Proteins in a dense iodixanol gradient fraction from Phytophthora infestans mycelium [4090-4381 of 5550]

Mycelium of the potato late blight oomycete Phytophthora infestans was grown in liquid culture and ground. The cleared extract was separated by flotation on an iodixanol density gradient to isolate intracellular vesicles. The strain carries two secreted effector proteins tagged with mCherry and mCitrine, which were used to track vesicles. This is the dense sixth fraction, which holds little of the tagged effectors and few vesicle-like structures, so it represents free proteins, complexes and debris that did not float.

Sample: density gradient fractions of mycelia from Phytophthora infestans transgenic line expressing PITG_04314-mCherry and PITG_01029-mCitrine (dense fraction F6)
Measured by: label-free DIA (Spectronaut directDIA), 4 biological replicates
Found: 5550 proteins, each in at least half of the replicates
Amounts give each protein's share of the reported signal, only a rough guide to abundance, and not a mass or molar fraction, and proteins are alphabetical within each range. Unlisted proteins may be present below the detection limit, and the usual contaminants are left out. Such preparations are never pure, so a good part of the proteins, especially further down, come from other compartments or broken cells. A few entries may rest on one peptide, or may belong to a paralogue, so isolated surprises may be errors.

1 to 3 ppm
conserved hypothetical protein (PITG_00031); conserved hypothetical protein (PITG_00037); Mitochondrial Protein Translocase (MPT) Family (PITG_00054); pre-mRNA-splicing factor cwc2, putative (PITG_00088); conserved hypothetical protein (PITG_00171); phosphatidylinositol-4-phosphate-5-kinase (PI-PIPK-B) (PITG_00330); conserved hypothetical protein (PITG_00349); conserved hypothetical protein (PITG_00456); conserved hypothetical protein (PITG_00528); phosphatidylserine synthase, putative (PITG_00570); tyrosine-protein phosphatase, putative (PITG_00573); cathepsin, cysteine protease family C01A, putative (PITG_00588); conserved hypothetical protein (PITG_00792); conserved hypothetical protein (PITG_00795); hypothetical protein (PITG_00849).
conserved hypothetical protein (PITG_00885); conserved hypothetical protein (PITG_00994); beta-galactosidase, putative (PITG_01138); methionine-R-sulfoxide reductase (PITG_01172); xaa-Pro aminopeptidase, putative (PITG_01206); conserved hypothetical protein (PITG_01223); peptidyl-prolyl cis-trans isomerase C (PITG_01290); ubiquitin-specific protease, putative (PITG_01314); septum formation protein Maf (PITG_01329); conserved hypothetical protein (PITG_01383); conserved hypothetical protein (PITG_01401); conserved hypothetical protein (PITG_01436); conserved hypothetical protein (PITG_01525); mitotic spindle checkpoint component mad2 (PITG_01581); conserved hypothetical protein (PITG_01755).
conserved hypothetical protein (PITG_01966); cleavage induced hypothetical protein (PITG_02008); methyltransferase domain-containing protein, putative (PITG_02090); conserved hypothetical protein (PITG_02190); conserved hypothetical protein (PITG_02229); conserved hypothetical protein (PITG_02456); conserved hypothetical protein (PITG_02489); conserved hypothetical protein (PITG_02559); conserved hypothetical protein (PITG_02660); conserved hypothetical protein (PITG_02823); glycoside hydrolase-like protein (PITG_02959); conserved hypothetical protein (PITG_02980); hypothetical protein (PITG_03043); elongation factor P, putative (PITG_03274); conserved hypothetical protein (PITG_03302).
conserved hypothetical protein (PITG_03478); cleavage induced serine protease family S33, putative (PITG_03525); conserved hypothetical protein (PITG_03562); conserved hypothetical protein (PITG_03563); kynurenine-oxoglutarate transaminase, putative (PITG_03678); conserved hypothetical protein (PITG_03770); conserved hypothetical protein (PITG_03844); conserved hypothetical protein (PITG_03927); conserved hypothetical protein (PITG_03929); AP-2 complex subunit alpha, putative (PITG_04335); conserved hypothetical protein (PITG_04504); conserved hypothetical protein (PITG_04511); conserved hypothetical protein (PITG_04645); conserved hypothetical protein (PITG_04671); pyridine nucleotide-disulphide oxidoreductase, putative (PITG_04690).
conserved hypothetical protein (PITG_04707); CRN domain-containing protein-containing protein (PITG_04759); Crinkler (CRN) family protein (PITG_04856); conserved hypothetical protein (PITG_04870); conserved hypothetical protein (PITG_04970); arginyl-tRNA synthetase, putative (PITG_04992); myosin-like protein (PITG_05290); conserved hypothetical protein (PITG_05355); conserved hypothetical protein (PITG_05378); flavin-binding monooxygenase-like protein (PITG_05476); conserved hypothetical protein (PITG_05622); cleavage induced conserved hypothetical protein (PITG_05670); histone-lysine N-methyltransferase, putative (PITG_05692); conserved hypothetical protein (PITG_05889); conserved hypothetical protein (PITG_05934).
conserved hypothetical protein (PITG_06120); copine-like protein (PITG_06142); conserved hypothetical protein (PITG_06151); conserved hypothetical protein (PITG_06152); conserved hypothetical protein (PITG_06202); anaphase-promoting complex subunit, putative (PITG_06231); conserved hypothetical protein (PITG_06350); U2 snRNP component IST3 (PITG_06351); DNA replication licensing factor MCM8 (PITG_06421); callose synthase, putative (PITG_06428); conserved hypothetical protein (PITG_06455); cytochrome P450, putative (PITG_06557); riboflavin kinase (PITG_06845); conserved hypothetical protein (PITG_06872); conserved hypothetical protein (PITG_06934).
conserved hypothetical protein (PITG_06942); short chain dehydrogenase, putative (PITG_06982); conserved hypothetical protein (PITG_07006); palmitoyl-protein thioesterase 1, putative (PITG_07029); conserved hypothetical protein (PITG_07041); serine protease family S33, putative (PITG_07136); TATA-box-binding protein (PITG_07312); conserved hypothetical protein (PITG_07390); conserved hypothetical protein (PITG_07409); conserved hypothetical protein (PITG_07574); glycylpeptide N-tetradecanoyltransferase 2 (PITG_07845); conserved hypothetical protein (PITG_07891); snRNA-activating protein complex subunit 3, putative (PITG_07945); choline dehydrogenase, putative (PITG_07948); conserved hypothetical protein (PITG_08185).
conserved hypothetical protein (PITG_08342); conserved hypothetical protein (PITG_08364); peptidyl-prolyl cis-trans isomerase-like protein (PITG_08368); serine/arginine repetitive matrix protein, putative (PITG_08438); Mitochondrial Carrier (MC) Family (PITG_08747); mannitol dehydrogenase, putative (PITG_08843); conserved hypothetical protein (PITG_08876); protein kinase, putative (PITG_08898); conserved hypothetical protein (PITG_09370); ethanolamine kinase, putative (PITG_09415); conserved hypothetical protein (PITG_09424); trafficking protein particle complex subunit 2, putative (PITG_09430); conserved hypothetical protein (PITG_09522); vesicle transporter GOT1B-like protein (PITG_09578); hypothetical protein (PITG_09584).
conserved hypothetical protein (PITG_09700); hypothetical protein (PITG_09711); conserved hypothetical protein (PITG_09723); conserved hypothetical protein (PITG_09826); 2Fe-2S ferredoxin, putative (PITG_09900); conserved hypothetical protein (PITG_10053); conserved hypothetical protein (PITG_10145); conserved hypothetical protein (PITG_10148); SCP-like extracellular protein (PITG_10410); conserved hypothetical protein (PITG_10417); ATP-binding Cassette (ABC) Superfamily (PITG_10449); endoplasmic reticulum-Golgi intermediate compartment protein, putative (PITG_10616); conserved hypothetical protein (PITG_10747); conserved hypothetical protein (PITG_11131); protein farnesyltransferase/geranylgeranyltransferase, putative (PITG_11142).
conserved hypothetical protein (PITG_11188); conserved hypothetical protein (PITG_11263); conserved hypothetical protein (PITG_11566); conserved hypothetical protein (PITG_11741); conserved hypothetical protein (PITG_11783); conserved hypothetical protein (PITG_11822); conserved hypothetical protein (PITG_12052); myosin-like protein (PITG_12153); conserved hypothetical protein (PITG_12227); conserved hypothetical protein (PITG_12302); conserved hypothetical protein (PITG_12347); conserved hypothetical protein (PITG_12355); aconitate hydratase, putative (PITG_12462); adenylate kinase, putative (PITG_12465); conserved hypothetical protein (PITG_12503).
conserved hypothetical protein (PITG_12527); conserved hypothetical protein (PITG_12593); TRAF3-interacting protein, putative (PITG_12594); sedoheptulokinase, putative (PITG_12675); conserved hypothetical protein (PITG_12743); short chain dehydrogenase, putative (PITG_12798); conserved hypothetical protein (PITG_12834); geranylgeranyl pyrophosphate synthetase (PITG_13077); caltractin (PITG_13132); cysteine desulfurase, putative (PITG_13223); conserved hypothetical protein (PITG_13599); conserved hypothetical protein (PITG_13624); conserved hypothetical protein (PITG_13678); conserved hypothetical protein (PITG_13679); crinkler (CRN) family protein, putative (PITG_13704).
conserved hypothetical protein (PITG_13808); GDP-mannose transporter, putative (PITG_13849); conserved hypothetical protein (PITG_13919); Poly(A) polymerase, putative (PITG_14239); 5'-AMP-activated protein kinase subunit beta, putative (PITG_14586); conserved hypothetical protein (PITG_14750); conserved hypothetical protein (PITG_14768); transmembrane protein, putative (PITG_14919); conserved hypothetical protein (PITG_15280); DNA mismatch repair protein mutS, putative (PITG_15309); conserved hypothetical protein (PITG_15409); lamin-like protein (PITG_15463); conserved hypothetical protein (PITG_15519); splicing factor 3B subunit 4 (PITG_15575); conserved hypothetical protein (PITG_15779).
conserved hypothetical protein (PITG_15925); conserved hypothetical protein (PITG_16012); conserved hypothetical protein (PITG_16043); conserved hypothetical protein (PITG_16205); RXLR effector family protein, putative (PITG_16245); conserved hypothetical protein (PITG_16334); conserved hypothetical protein (PITG_16439); conserved hypothetical protein (PITG_16468); putative alpha mannosyltransferase (PITG_16479); bloom syndrome protein, DEAD/DEAH box helicase (PITG_16527); thrombospondin-like protein (PITG_16981); selenocysteine-specific elongation factor, putative (PITG_17009); conserved hypothetical protein (PITG_17021); CCAAT-binding transcription factor, putative (PITG_17109); pyridoxal kinase, putative (PITG_17330).
conserved hypothetical protein (PITG_17347); conserved hypothetical protein (PITG_17367); conserved hypothetical protein (PITG_17403); conserved hypothetical protein (PITG_17609); conserved hypothetical protein (PITG_17668); conserved hypothetical protein (PITG_17728); conserved hypothetical protein (PITG_17746); conserved hypothetical protein (PITG_17772); chitinase, putative (PITG_17945); conserved hypothetical protein (PITG_17986); conserved hypothetical protein (PITG_18009); 12-oxophytodienoate reductase, putative (PITG_18170); conserved hypothetical protein (PITG_18378); conserved hypothetical protein (PITG_18710); tRNA-dihydrouridine synthase, putative (PITG_18868).
conserved hypothetical protein (PITG_19176); atlastin-like protein (PITG_19247); formin-homology 2 domain-containing protein (PITG_19350); cell division protein kinase 2 (PITG_19450); conserved hypothetical protein (PITG_19514); conserved hypothetical protein (PITG_19603); 2-acylglycerol O-acyltransferase, putative (PITG_19730); mannose-6-phosphate isomerase, putative (PITG_19774); conserved hypothetical protein (PITG_19863); conserved hypothetical protein (PITG_20121); protein mago nashi (PITG_20194); divalent anion:Na symporter (DASS) family protein (PITG_20201); conserved hypothetical protein (PITG_20208); Cation Diffusion Facilitator (CDF) Family (PITG_20313); conserved hypothetical protein (PITG_20324).
transcription elongation factor B polypeptide 1 (PITG_20747); soluble calcium-activated nucleotidase, putative (PITG_20792); conserved hypothetical protein (PITG_20811); 14 kDa zinc-binding protein (PITG_21011); conserved hypothetical protein (PITG_21351); conserved hypothetical protein (PITG_21508); fumarylacetoacetase (PITG_21806); cysteine synthase, putative (PITG_22764); conserved hypothetical protein (PITG_22858); 26S proteasome non-ATPase regulatory subunit, putative (PITG_23176).

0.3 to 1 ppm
conserved hypothetical protein (PITG_00851); conserved hypothetical protein (PITG_01235); glycoside hydrolase, putative (PITG_01395); glycoside hydrolase, putative (PITG_01431); conserved hypothetical protein (PITG_02476); conserved hypothetical protein (PITG_02769); conserved hypothetical protein (PITG_02807); conserved hypothetical protein (PITG_03085); conserved hypothetical protein (PITG_03520); conserved hypothetical protein (PITG_03589); myosin-like protein (PITG_03825); conserved hypothetical protein (PITG_04067); conserved hypothetical protein (PITG_04394); cystathionine gamma-synthase, putative (PITG_04466); Crinkler (CRN) family protein (PITG_04749); conserved hypothetical protein (PITG_04881).
conserved hypothetical protein (PITG_05190); conserved hypothetical protein (PITG_05293); spindle assembly protein, putative (PITG_05940); calcium/calmodulin-dependent protein kinase, putative (PITG_06259); conserved hypothetical protein (PITG_06587); conserved hypothetical protein (PITG_07030); conserved hypothetical protein (PITG_07681); hypothetical protein (PITG_07833); conserved hypothetical protein (PITG_07913); conserved hypothetical protein (PITG_08411); mannitol dehydrogenase, putative (PITG_08866); conserved hypothetical protein (PITG_09290); dolichyl-P-Man:Man(7)GlcNAc(2)-PP-dolichyl- alpha-1,6-mannosyltransferase, putative (PITG_10838); conserved hypothetical protein (PITG_11271); Crinkler (CRN) family protein (PITG_12094); conserved hypothetical protein (PITG_12192).
conserved hypothetical protein (PITG_12595); conserved hypothetical protein (PITG_12853); putative P-type ATPase (PITG_13235); conserved hypothetical protein (PITG_13259); conserved hypothetical protein (PITG_14131); conserved hypothetical protein (PITG_14218); malonyl CoA-acyl carrier protein transacylase, putative (PITG_14283); methylenetetrahydrofolate dehydrogenase (PITG_14346); methylosome protein 50, putative (PITG_14625); histone arginine demethylase, putative (PITG_14889); protein kinase, putative (PITG_14970); conserved hypothetical protein (PITG_15603); conserved hypothetical protein (PITG_15969); transcription factor IIIB, putative (PITG_16669); Rab8 family GTPase, putative (PITG_17136); conserved hypothetical protein (PITG_17388).
conserved hypothetical protein (PITG_17895); Crinkler (CRN) family protein (PITG_18497); conserved hypothetical protein (PITG_18642); conserved hypothetical protein (PITG_19223); conserved hypothetical protein (PITG_19742); conserved hypothetical protein (PITG_19856); DNA-directed RNA polymerase III subunit RPC8, putative (PITG_20629); conserved hypothetical protein (PITG_21012); RNA methyltransferase (PITG_21401).